== Alanyl-lysine ==

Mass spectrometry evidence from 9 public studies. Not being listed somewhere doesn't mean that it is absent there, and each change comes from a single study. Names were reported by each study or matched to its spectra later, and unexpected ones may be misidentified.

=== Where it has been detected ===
  cultured cells (Eggerthella lenta); 1 study
  cultured cells (Fusobacterium nucleatum); 1 study
  liver (Homo sapiens); 1 study
  jejunum lumen (Homo sapiens); 1 study
  A549 cells (Homo sapiens); 1 study
  A549 cells (Homo sapiens with Rickettsia parkeri); 1 study
  liver (Mus musculus); 1 study
  cecal contents (Mus musculus); 1 study
  cecal contents (Mus musculus with Eggerthella lenta); 1 study
  large intestine contents (Mus musculus); 1 study
  large intestine contents (Mus musculus with Eggerthella lenta); 1 study
  small intestine contents (Mus musculus); 1 study
  small intestine contents (Mus musculus with Eggerthella lenta); 1 study
  cerebral cortex (Mus musculus); 1 study
  cultured cells (Veillonella parvula); 1 study
  small intestine lumen (microbial community with Homo sapiens); 1 study
  stool (microbial community with Homo sapiens); 1 study
  feces (microbial community with Homo sapiens); 1 study

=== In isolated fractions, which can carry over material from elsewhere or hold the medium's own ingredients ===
  cultured cells, culture medium (Veillonella parvula); 1 study

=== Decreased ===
  anaerobic liquid cultures of Eggerthella lenta (cells and medium) | 48 h vs 6 h of growth in BHI-R medium | 3.2-fold (n=3)
  anaerobic liquid cultures of Eggerthella lenta (cells and medium) | 48 h vs 6 h of growth in CHG-R medium | 5.6-fold (n=3)
  anaerobic liquid cultures of Eggerthella lenta (cells and medium) | 48 h vs 6 h of growth in Gifu-R medium | 1.8-fold (n=3)
  anaerobic liquid cultures of Eggerthella lenta (cells and medium) | 48 h vs 6 h of growth in Mega-R medium | 2-fold (n=3); this study has 2 more such comparisons